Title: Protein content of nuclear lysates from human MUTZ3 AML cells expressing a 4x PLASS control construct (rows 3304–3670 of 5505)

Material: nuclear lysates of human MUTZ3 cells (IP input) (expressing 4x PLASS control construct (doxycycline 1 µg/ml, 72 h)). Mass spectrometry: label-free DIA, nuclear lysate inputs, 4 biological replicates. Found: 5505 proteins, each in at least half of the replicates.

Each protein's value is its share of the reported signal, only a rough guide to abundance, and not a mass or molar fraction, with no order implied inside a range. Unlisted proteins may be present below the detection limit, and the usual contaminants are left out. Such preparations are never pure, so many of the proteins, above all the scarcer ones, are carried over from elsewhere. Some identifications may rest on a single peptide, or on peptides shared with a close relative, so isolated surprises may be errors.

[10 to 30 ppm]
gene	protein	known location
ABCB7	Iron-sulfur clusters transporter ABCB7, mitochondrial	mitochondrion
ABCC4	ATP-binding cassette sub-family C member 4	basolateral cell membrane and apical cell membrane
ABHD14B	Putative protein-lysine deacylase ABHD14B	cytoplasm and nucleus
ACOT7	Cytosolic acyl coenzyme A thioester hydrolase	cytoplasm and cytosol
ACOT9	Acyl-coenzyme A thioesterase 9, mitochondrial	mitochondrion
ACSL4	Long-chain-fatty-acid--CoA ligase 4	mitochondrion and peroxisome
ADAM8	Disintegrin and metalloproteinase domain-containing protein 8	membrane
AGPAT2	1-acyl-sn-glycerol-3-phosphate acyltransferase beta	endoplasmic reticulum
AK3	GTP:AMP phosphotransferase AK3, mitochondrial	mitochondrion
ALDH6A1	Methylmalonate-semialdehyde/malonate-semialdehyde dehydrogenase [acylating], mitochondrial	mitochondrion
AMZ2	Archaemetzincin-2	
ANAPC13	Anaphase-promoting complex subunit 13	nucleus
ANKRD11	Ankyrin repeat domain-containing protein 11	nucleus
ANXA1	Annexin A1	nucleus and cytoplasm
ANXA5	Annexin A5	
APAF1	Apoptotic protease-activating factor 1	cytoplasm
ARAP1	Arf-GAP with Rho-GAP domain, ANK repeat and PH domain-containing protein 1	cytoplasm and Golgi
ARB2A	Cotranscriptional regulator ARB2A	nucleus and cytoplasm
ARFIP1	Arfaptin-1	Golgi
ARNT	Aryl hydrocarbon receptor nuclear translocator	nucleus
ARPC1A	Actin-related protein 2/3 complex subunit 1A	cytoplasm and cytoskeleton
ARRDC1	Arrestin domain-containing protein 1	cell membrane
ASCC1	Activating signal cointegrator 1 complex subunit 1	nucleus
ATOX1	Copper transport protein ATOX1	
ATXN7L3	Ataxin-7-like protein 3	nucleus
AURKB	Aurora kinase B	nucleus and chromosome
BAG6	Large proline-rich protein BAG6	cytoplasm and cytosol
BCL2L13	Bcl-2-like protein 13	mitochondrion and nucleus
BID	BH3-interacting domain death agonist	cytoplasm and mitochondrion
BLVRA	Biliverdin reductase A	cytoplasm and cytosol
BMS1	Ribosome biogenesis protein BMS1 homolog	nucleus and nucleolus
CACNA2D2	Voltage-dependent calcium channel subunit alpha-2/delta-2	membrane
CACTIN	Splicing factor Cactin	nucleus and cytoplasm
CARHSP1	Calcium-regulated heat-stable protein 1	cytoplasm and p-body
CBL	E3 ubiquitin-protein ligase CBL	cytoplasm and cell membrane
CBX2	Chromobox protein homolog 2	nucleus and chromosome
CBX4	E3 SUMO-protein ligase CBX4	nucleus
CCDC137	Coiled-coil domain-containing protein 137	chromosome
CD244	Natural killer cell receptor 2B4	membrane and cell membrane
CD33	Myeloid cell surface antigen CD33	cell membrane and peroxisome
CDC20	Cell division cycle protein 20 homolog	cytoplasm and cytoskeleton
CDK5	Cyclin-dependent kinase 5	cytoplasm and nucleus
CDK5RAP3	CDK5 regulatory subunit-associated protein 3	endoplasmic reticulum and cytoplasm
CDKAL1	Threonylcarbamoyladenosine tRNA methylthiotransferase	endoplasmic reticulum
CEP41	Centrosomal protein of 41 kDa	cytoplasm and cytoskeleton
CETN3	Centrin-3	cytoplasm and cytoskeleton
CHCHD1	Small ribosomal subunit protein mS37	mitochondrion and nucleus
CHD9	Chromodomain-helicase-DNA-binding protein 9	cytoplasm and nucleus
CHEK2	Serine/threonine-protein kinase Chk2	nucleus and pml body
CLIC4	Chloride intracellular channel protein 4	cytoplasm and cytoskeleton
CLINT1	Clathrin interactor 1	cytoplasm and perinuclear region
CMBL	Carboxymethylenebutenolidase homolog	cytoplasm and cytosol
CMTM3	CKLF-like MARVEL transmembrane domain-containing protein 3	membrane
CMTM6	CKLF-like MARVEL transmembrane domain-containing protein 6	cell membrane and early endosome membrane
COX14	Cytochrome c oxidase assembly protein COX14	mitochondrion
COX7C	Cytochrome c oxidase subunit 7C, mitochondrial	mitochondrion
CSNK2A1	Casein kinase II subunit alpha	nucleus
CST7	Cystatin-F	secreted and cytoplasm
CUTA	Protein CutA	
DAP	Death-associated protein 1	
DCK	Deoxycytidine kinase	nucleus
DCXR	L-xylulose reductase	membrane
DDX10	Probable ATP-dependent RNA helicase DDX10	cytoplasm and nucleus
DGAT1	Diacylglycerol O-acyltransferase 1	endoplasmic reticulum
DHRS7B	Dehydrogenase/reductase SDR family member 7B	endoplasmic reticulum
DHX34	Probable ATP-dependent RNA helicase DHX34	
DHX40	Probable ATP-dependent RNA helicase DHX40	
DNAJA4	DnaJ homolog subfamily A member 4	membrane
DPEP1	Dipeptidase 1	apical cell membrane and cell projection
DROSHA	Ribonuclease 3	nucleus and nucleolus
DSCC1	Sister chromatid cohesion protein DCC1	nucleus
DTWD1	tRNA-uridine aminocarboxypropyltransferase 1	nucleus
DTYMK	Thymidylate kinase	
DUSP12	Dual specificity protein phosphatase 12	nucleus and cytoplasm
DUSP23	Dual specificity protein phosphatase 23	cytoplasm and cytosol
DUSP3	Dual specificity protein phosphatase 3	nucleus and cytoplasm
DYRK1A	Dual specificity tyrosine-phosphorylation-regulated kinase 1A	nucleus
EBP	3-beta-hydroxysteroid-Delta(8),Delta(7)-isomerase	endoplasmic reticulum and nucleus
ECSIT	Evolutionarily conserved signaling intermediate in Toll pathway, mitochondrial	cytoplasm and nucleus
EDC3	Enhancer of mRNA-decapping protein 3	cytoplasm and p-body
EIF3F	Eukaryotic translation initiation factor 3 subunit F	cytoplasm
EIF3H	Eukaryotic translation initiation factor 3 subunit H	cytoplasm
EIF4G2	Eukaryotic translation initiation factor 4 gamma 2	
EIF5A2	Eukaryotic translation initiation factor 5A-2	cytoplasm and nucleus
EMC4	ER membrane protein complex subunit 4	endoplasmic reticulum
EMC7	Endoplasmic reticulum membrane protein complex subunit 7	endoplasmic reticulum
ENG	Endoglin	cell membrane
EPPK1	Epiplakin	cytoplasm and cytoskeleton
ERC1	ELKS/Rab6-interacting/CAST family member 1	cytoplasm and cytoskeleton
ESCO1	N-acetyltransferase ESCO1	nucleus and chromosome
ESD	S-formylglutathione hydrolase	cytoplasm and cytoplasmic vesicle
EXOG	Nuclease EXOG, mitochondrial	mitochondrion
EZH2	Histone-lysine N-methyltransferase EZH2	nucleus
FAHD2A	Oxaloacetate tautomerase FAHD2A, mitochondrial	mitochondrion
FAM107B	Protein FAM107B	
FAR2	Fatty acyl-CoA reductase 2	peroxisome
FASTKD5	FAST kinase domain-containing protein 5, mitochondrial	mitochondrion
FBRS	Isoform of Q9HAH7, Probable fibrosin-1	
FBXL19	F-box/LRR-repeat protein 19	cytoplasm and nucleus
FBXO38	F-box only protein 38	cytoplasm and cytosol
FDPS	Farnesyl pyrophosphate synthase	cytoplasm
G3BP2	Ras GTPase-activating protein-binding protein 2	cytoplasm and stress granule
GCSAML	Germinal center-associated signaling and motility-like protein	
GDAP1	Ganglioside-induced differentiation-associated protein 1	mitochondrion and cytoplasm
GIMAP8	GTPase IMAP family member 8	endoplasmic reticulum and Golgi
GMPS	GMP synthase [glutamine-hydrolyzing]	cytoplasm and cytosol
GNL2	Nucleolar GTP-binding protein 2	nucleus and nucleolus
GOLGB1	Golgin subfamily B member 1	Golgi
GPALPP1	GPALPP motifs-containing protein 1	
GPATCH11	G patch domain-containing protein 11	chromosome and centromere
GPATCH4	G patch domain-containing protein 4	
GPS2	G protein pathway suppressor 2	nucleus and mitochondrion
GRHPR	Glyoxylate reductase/hydroxypyruvate reductase	
GRPEL1	GrpE protein homolog 1, mitochondrial	mitochondrion
GSTM1	Glutathione S-transferase Mu 1	cytoplasm
GTF2A2	Transcription initiation factor IIA subunit 2	nucleus
GTPBP10	GTP-binding protein 10	nucleus and nucleolus
GTPBP8	GTP-binding protein 8	
HAUS3	HAUS augmin-like complex subunit 3	cytoplasm and cytoskeleton
HDAC3	Histone deacetylase 3	nucleus and chromosome
HEBP1	Heme-binding protein 1	cytoplasm
HIGD1A	HIG1 domain family member 1A, mitochondrial	mitochondrion
HMGCL	Hydroxymethylglutaryl-CoA lyase, mitochondrial	mitochondrion and peroxisome
HPSE	Heparanase	lysosome and secreted
HS2ST1	Heparan sulfate 2-O-sulfotransferase 1	Golgi
HSP90AB4P	Putative heat shock protein HSP 90-beta 4	cytoplasm
IARS1	Isoleucine--tRNA ligase, cytoplasmic	cytoplasm and cytosol
IDH3G	Isocitrate dehydrogenase [NAD] subunit gamma, mitochondrial	mitochondrion
IFI44	Interferon-induced protein 44	cytoplasm
IGFBP2	Insulin-like growth factor-binding protein 2	secreted
IRF3	Interferon regulatory factor 3	cytoplasm and nucleus
IRF7	Interferon regulatory factor 7	nucleus and cytoplasm
ITGA4	Integrin alpha-4	membrane
ITSN2	Intersectin-2	cytoplasm
KATNB1	Katanin p80 WD40 repeat-containing subunit B1	cytoplasm and cytoskeleton
KDM4C	Lysine-specific demethylase 4C	nucleus
KDM5A	Lysine-specific demethylase 5A	nucleus and nucleolus
KEAP1	Kelch-like ECH-associated protein 1	cytoplasm and nucleus
KIAA1143	Uncharacterized protein KIAA1143	
KIF18A	Kinesin-like protein KIF18A	cell projection and ruffle
KIF20B	Kinesin-like protein KIF20B	nucleus and cytoplasm
LENG1	Leukocyte receptor cluster member 1	
LIG1	DNA ligase 1	nucleus
LNPK	Endoplasmic reticulum junction formation protein lunapark	endoplasmic reticulum
LPCAT3	Lysophospholipid acyltransferase 5	endoplasmic reticulum
LRRFIP1	Leucine-rich repeat flightless-interacting protein 1	nucleus and cytoplasm
LSM1	U6 snRNA-associated Sm-like protein LSm1	cytoplasm and p-body
LTA4H	Leukotriene A-4 hydrolase	cytoplasm
M6PR	Cation-dependent mannose-6-phosphate receptor	lysosome
MAD2L2	Mitotic spindle assembly checkpoint protein MAD2B	nucleus and cytoplasm
MAN2B1	Lysosomal alpha-mannosidase	lysosome
MAP4K2	Mitogen-activated protein kinase kinase kinase kinase 2	cytoplasm and basolateral cell membrane
MAP7D1	MAP7 domain-containing protein 1	cytoplasm and cytoskeleton
MAPK14	Mitogen-activated protein kinase 14	cytoplasm and nucleus
MARCHF5	E3 ubiquitin-protein ligase MARCHF5	mitochondrion and endoplasmic reticulum
MARK2	Serine/threonine-protein kinase MARK2	cell membrane and cytoplasm
MCFD2	Multiple coagulation factor deficiency protein 2	endoplasmic reticulum and Golgi
MCUB	Calcium uniporter regulatory subunit MCUb, mitochondrial	mitochondrion
MED11	Mediator of RNA polymerase II transcription subunit 11	nucleus
MED19	Mediator of RNA polymerase II transcription subunit 19	nucleus
MED28	Mediator of RNA polymerase II transcription subunit 28	nucleus and cytoplasm
MED9	Mediator of RNA polymerase II transcription subunit 9	nucleus
MEX3B	RNA-binding protein MEX3B	nucleus and cytoplasm
MGST3	Glutathione S-transferase 3, mitochondrial	mitochondrion
Mgu	Uroporphyrinogen-III synthase	cytoplasm and cytosol
MICALL2	MICAL-like protein 2	cell membrane and cell junction
MIOS	GATOR2 complex protein MIOS	lysosome
MLLT3	Protein AF-9	nucleus and chromosome
MOB1A	MOB kinase activator 1A	
MPST	3-mercaptopyruvate sulfurtransferase	cytoplasm and mitochondrion
MPV17	Mitochondrial inner membrane protein Mpv17	mitochondrion
MRPL32	Large ribosomal subunit protein bL32m	mitochondrion
MRPL57	Large ribosomal subunit protein mL63	mitochondrion
MTF2	Metal-response element-binding transcription factor 2	nucleus
MTMR6	Phosphatidylinositol-3,5-bisphosphate 3-phosphatase MTMR6	cytoplasm and endoplasmic reticulum
MTPAP	Poly(A) RNA polymerase, mitochondrial	cytoplasm and mitochondrion
MUTYH	Adenine DNA glycosylase	nucleus and mitochondrion
MYBL2	Myb-related protein B	nucleus
MYLK	Myosin light chain kinase, smooth muscle	cytoplasm and cell projection
MYO1F	Unconventional myosin-If	
NAA35	N-alpha-acetyltransferase 35, NatC auxiliary subunit	cytoplasm
NDC1	Nucleoporin NDC1	nucleus and nuclear pore complex
NDE1	Nuclear distribution protein nudE homolog 1	cytoplasm and cytoskeleton
NDUFA13	NADH dehydrogenase [ubiquinone] 1 alpha subcomplex subunit 13	mitochondrion and nucleus
NDUFAF7	Protein arginine methyltransferase NDUFAF7, mitochondrial	mitochondrion
NF1	Neurofibromin	nucleus and nucleolus
NF2	Merlin	cell projection and filopodium membrane
NHEJ1	Non-homologous end-joining factor 1	nucleus and chromosome
NIN	Ninein	cytoplasm and cytoskeleton
NKTR	NK-tumor recognition protein	cell membrane
NOC3L	Nucleolar complex protein 3 homolog	nucleus and nucleolus
NOL10	Nucleolar protein 10	nucleus and nucleolus
NOL4L	Nucleolar protein 4-like	
NR2C1	Nuclear receptor subfamily 2 group C member 1	nucleus and pml body
NRDE2	Nuclear exosome regulator NRDE2	nucleus and nucleolus
NTMT1	N-terminal Xaa-Pro-Lys N-methyltransferase 1	nucleus
NUBPL	Iron-sulfur cluster transfer protein NUBPL	mitochondrion
OAT	Ornithine aminotransferase, mitochondrial	mitochondrion
OCM2/OCM	Oncomodulin-2	
ORMDL2/ORMDL3/ORMDL1	ORM1-like protein 2	endoplasmic reticulum
OSBP	Oxysterol-binding protein 1	cytoplasm and cytosol
PAIP1	Polyadenylate-binding protein-interacting protein 1	cytoplasm
PATL1	Protein PAT1 homolog 1	cytoplasm and p-body
PCCA	Propionyl-CoA carboxylase alpha chain, mitochondrial	mitochondrion
PCGF2	Polycomb group RING finger protein 2	nucleus
PCGF6	Polycomb group RING finger protein 6	nucleus
PDCD5	Programmed cell death protein 5	
PDGFRB	Platelet-derived growth factor receptor beta	cell membrane and cytoplasmic vesicle
PDHX	Pyruvate dehydrogenase protein X component, mitochondrial	mitochondrion
PDIA4	Protein disulfide-isomerase A4	endoplasmic reticulum and melanosome
PDZD11	PDZ domain-containing protein 11	secreted and cytoplasm
PFDN2	Prefoldin subunit 2	nucleus and cytoplasm
PFDN5	Prefoldin subunit 5	nucleus and cytoplasm
PFKFB3	6-phosphofructo-2-kinase/fructose-2,6-bisphosphatase 3	
PHF20	PHD finger protein 20	nucleus
PHF20L1	Isoform of A8MW92, PHD finger protein 20-like protein 1	
PIK3CB	Phosphatidylinositol 4,5-bisphosphate 3-kinase catalytic subunit beta isoform	cytoplasm and nucleus
PLOD3	Multifunctional procollagen lysine hydroxylase and glycosyltransferase LH3	rough endoplasmic reticulum and endoplasmic reticulum
PLP2	Proteolipid protein 2	membrane
PMM2	Phosphomannomutase 2	cytoplasm
PMS2	Mismatch repair endonuclease PMS2	nucleus
POLD1	DNA polymerase delta catalytic subunit	nucleus
POT1	Isoform of Q9NUX5, Protection of telomeres protein 1	
PPFIA1	Liprin-alpha-1	cytoplasm and cell cortex
PPFIBP1	Liprin-beta-1	cytoplasm and cell cortex
PPIL3	Peptidyl-prolyl cis-trans isomerase-like 3	
PPME1	Protein phosphatase methylesterase 1	
PPP1R7	Protein phosphatase 1 regulatory subunit 7	nucleus
PPP4R3A	Serine/threonine-protein phosphatase 4 regulatory subunit 3A	cytoplasm and cytoskeleton
PREB	Guanine nucleotide-exchange factor SEC12	endoplasmic reticulum and nucleus
PREX1	Phosphatidylinositol 3,4,5-trisphosphate-dependent Rac exchanger 1 protein	cytoplasm and cytosol
PRPS1	Ribose-phosphate pyrophosphokinase 1	
PRRC2C	Protein PRRC2C	cytoplasm and stress granule
PSMB10	Proteasome subunit beta type-10	cytoplasm and nucleus
PSMB6	Proteasome subunit beta type-6	cytoplasm and nucleus
PSMC3	Isoform of P17980, 26S proteasome regulatory subunit 6A	
PSMC5	26S proteasome regulatory subunit 8	cytoplasm and nucleus
PSMC6	26S proteasome regulatory subunit 10B	cytoplasm and nucleus
PSMD12	26S proteasome non-ATPase regulatory subunit 12	
PSMD2	26S proteasome non-ATPase regulatory subunit 2	
PSMD6	26S proteasome non-ATPase regulatory subunit 6	
PSMD7	26S proteasome non-ATPase regulatory subunit 7	
PSMD9	26S proteasome non-ATPase regulatory subunit 9	
PTGR3	Prostaglandin reductase 3	peroxisome
PTPN12	Tyrosine-protein phosphatase non-receptor type 12	cytoplasm and cell junction
QARS1	Glutamine--tRNA ligase	cytoplasm and cytosol
QDPR	Dihydropteridine reductase	
QSOX1	Sulfhydryl oxidase 1	Golgi and secreted
RAB22A	Ras-related protein Rab-22A	endosome membrane and cell membrane
RAB2A	Ras-related protein Rab-2A	endoplasmic reticulum and melanosome
RAB3IL1	Guanine nucleotide exchange factor for Rab-3A	
RALGAPA2	Ral GTPase-activating protein subunit alpha-2	cytoplasm
RASA2	Ras GTPase-activating protein 2	cytoplasm and perinuclear region
RASA3	Ras GTPase-activating protein 3	cell membrane
RBL1	Retinoblastoma-like protein 1	nucleus
RBM4	RNA-binding protein 4	nucleus and nucleolus
RERE	Arginine-glutamic acid dipeptide repeats protein	nucleus
RFX3	Transcription factor RFX3	nucleus
RFX7	DNA-binding protein RFX7	nucleus
RGS14	Regulator of G-protein signaling 14	nucleus and pml body
RMI2	RecQ-mediated genome instability protein 2	nucleus
RMND1	Required for meiotic nuclear division protein 1 homolog	mitochondrion
RNF220	E3 ubiquitin-protein ligase RNF220	cytoplasm and nucleus
RPP25L	Ribonuclease P protein subunit p25-like protein	nucleus
RPS19BP1	Active regulator of SIRT1	nucleus and nucleolus
RPS4Y1	Small ribosomal subunit protein eS4, Y isoform 1	
SAMSN1	SAM domain-containing protein SAMSN-1	nucleus and cytoplasm
SARS1	Serine--tRNA ligase, cytoplasmic	cytoplasm and nucleus
SASH3	SAM and SH3 domain-containing protein 3	
SBDS	Ribosome maturation protein SBDS	cytoplasm and nucleus
SBF1	Myotubularin-related protein 5	cytoplasm and perinuclear region
SBNO1	Protein strawberry notch homolog 1	nucleus
SDAD1	Protein SDA1 homolog	nucleus and nucleolus
SDF2	Stromal cell-derived factor 2	secreted
SEC13	Protein SEC13 homolog	cytoplasmic vesicle and copii-coated vesicle membrane
SEC24A	Protein transport protein Sec24A	cytoplasmic vesicle and copii-coated vesicle membrane
SEC24D	Protein transport protein Sec24D	cytoplasmic vesicle and copii-coated vesicle membrane
SEC62	Translocation protein SEC62	endoplasmic reticulum
SETDB1	Histone-lysine N-methyltransferase SETDB1	nucleus and cytoplasm
SF3A2	Splicing factor 3A subunit 2	nucleus
SKA1	SKA complex subunit 1	cytoplasm and cytoskeleton
SLC16A3	Monocarboxylate transporter 4	cell membrane and basolateral cell membrane
SLC27A3	Long-chain fatty acid transport protein 3	mitochondrion
SLK	STE20-like serine/threonine-protein kinase	cytoplasm
SLX4	Structure-specific endonuclease subunit SLX4	nucleus
SMARCA4	SWI/SNF-related matrix-associated actin-dependent regulator of chromatin subfamily A member 4	nucleus
SMC4	Structural maintenance of chromosomes protein 4	nucleus and cytoplasm
SMIM20	Small integral membrane protein 20	mitochondrion and secreted
SMPD4	Sphingomyelin phosphodiesterase 4	endoplasmic reticulum and Golgi
SMYD3	Histone-lysine N-methyltransferase SMYD3	cytoplasm and nucleus
SNAP29	Synaptosomal-associated protein 29	cytoplasm and Golgi
SNRNP35	U11/U12 small nuclear ribonucleoprotein 35 kDa protein	nucleus
SP110	Sp110 nuclear body protein	nucleus
SP4	Transcription factor Sp4	nucleus
SRP19	Signal recognition particle 19 kDa protein	cytoplasm and nucleus
SRPK2	SRSF protein kinase 2	cytoplasm and nucleus
STAT3	Isoform of P40763, Signal transducer and activator of transcription	
STAT6	Signal transducer and activator of transcription 6	cytoplasm and nucleus
STAU1	Double-stranded RNA-binding protein Staufen homolog 1	cytoplasm and rough endoplasmic reticulum
STOM	Stomatin	cell membrane and cytoplasm
STX5	Syntaxin-5	endoplasmic reticulum and Golgi
SUCLA2	Succinate--CoA ligase [ADP-forming] subunit beta, mitochondrial	mitochondrion
SUMF1	Formylglycine-generating enzyme	endoplasmic reticulum
SYF2	Pre-mRNA-splicing factor SYF2	nucleus
TACC1	Transforming acidic coiled-coil-containing protein 1	cytoplasm and nucleus
TACO1	Translational activator of cytochrome c oxidase 1	mitochondrion
TADA2A	Transcriptional adapter 2-alpha	nucleus and chromosome
TAOK2	Serine/threonine-protein kinase TAO2	cytoplasmic vesicle membrane and cytoplasm
TAP1	Antigen peptide transporter 1	endoplasmic reticulum
TBXAS1	Thromboxane-A synthase	endoplasmic reticulum
TEFM	Transcription elongation factor, mitochondrial	mitochondrion
TFDP1	Transcription factor Dp-1	nucleus and cytoplasm
TIMM29	Mitochondrial import inner membrane translocase subunit Tim29	mitochondrion
TMEM202	Isoform of A6NGA9, Transmembrane protein 202	
TMEM205	Transmembrane protein 205	membrane
TMEM256	Transmembrane protein 256	membrane
TMLHE	Trimethyllysine dioxygenase, mitochondrial	mitochondrion
TMX2	Thioredoxin-related transmembrane protein 2	endoplasmic reticulum and mitochondrion
TMX3	Protein disulfide-isomerase TMX3	endoplasmic reticulum
TOMM40L	Mitochondrial import receptor subunit TOM40B	mitochondrion
TPD52L2	Tumor protein D54	
TRAPPC1	Trafficking protein particle complex subunit 1	Golgi and endoplasmic reticulum
TRAPPC2L	Trafficking protein particle complex subunit 2-like protein	cytoplasm and perinuclear region
TRAPPC5	Trafficking protein particle complex subunit 5	Golgi and endoplasmic reticulum
TRAPPC9	Trafficking protein particle complex subunit 9	Golgi and endoplasmic reticulum
TRIM24	Transcription intermediary factor 1-alpha	nucleus and cytoplasm
TRIM4	E3 ubiquitin-protein ligase TRIM4	cytoplasm
TRIQK	Triple QxxK/R motif-containing protein	endoplasmic reticulum
TST	Thiosulfate sulfurtransferase	mitochondrion
TXNIP	Thioredoxin-interacting protein	cytoplasm and nucleus
UBAP2	Ubiquitin-associated protein 2	nucleus and chromosome
UBAP2L	Ubiquitin-associated protein 2-like	nucleus and chromosome
UBN2	Ubinuclein-2	
UBQLN4	Ubiquilin-4	nucleus and cytoplasm
UBXN6	UBX domain-containing protein 6	cytoplasm and cytosol
UBXN7	UBX domain-containing protein 7	nucleus
UFSP2	Ufm1-specific protease 2	endoplasmic reticulum and cytoplasm
ULK1	Serine/threonine-protein kinase ULK1	cytoplasm and cytosol
UROD	Uroporphyrinogen decarboxylase	cytoplasm and cytosol
USF1	Upstream stimulatory factor 1	nucleus
USP10	Ubiquitin carboxyl-terminal hydrolase 10	cytoplasm and nucleus
USP8	Ubiquitin carboxyl-terminal hydrolase 8	cytoplasm and nucleus
UTP14A	U3 small nucleolar RNA-associated protein 14 homolog A	nucleus and nucleolus
UTP15	U3 small nucleolar RNA-associated protein 15 homolog	nucleus and nucleolus
VAMP3	Vesicle-associated membrane protein 3	early endosome membrane and recycling endosome membrane
VARS1	Valine--tRNA ligase	
VBP1	Prefoldin subunit 3	cytoplasm and nucleus
VPS13C	Intermembrane lipid transfer protein VPS13C	mitochondrion and lipid droplet
VTA1	Vacuolar protein sorting-associated protein VTA1 homolog	cytoplasm and endosome membrane
WDR11	WD repeat-containing protein 11	cytoplasm and cytoskeleton
WWP2	NEDD4-like E3 ubiquitin-protein ligase WWP2	nucleus
XRN1	5'-3' exoribonuclease 1	cytoplasm
XXYLT1	Xyloside xylosyltransferase 1	endoplasmic reticulum
YBX3	Y-box-binding protein 3	cytoplasm and nucleus
ZBTB1	Zinc finger and BTB domain-containing protein 1	nucleus and nucleoplasm
ZBTB7A	Zinc finger and BTB domain-containing protein 7A	nucleus
ZC4H2	Zinc finger C4H2 domain-containing protein	cytoplasm and nucleus
ZCCHC10	Zinc finger CCHC domain-containing protein 10	
ZFAND6	AN1-type zinc finger protein 6	cytoplasm
ZFP64	Zinc finger protein 64	nucleus
ZNF121	Zinc finger protein 121	nucleus
ZNF3	Zinc finger protein 3	nucleus
ZNF414	Zinc finger protein 414	nucleus
ZNF608	Zinc finger protein 608	
ZNF622	Cytoplasmic 60S subunit biogenesis factor ZNF622	cytoplasm and nucleus
ZNF654	Zinc finger protein 654	nucleus
ZSCAN29	Zinc finger and SCAN domain-containing protein 29	nucleus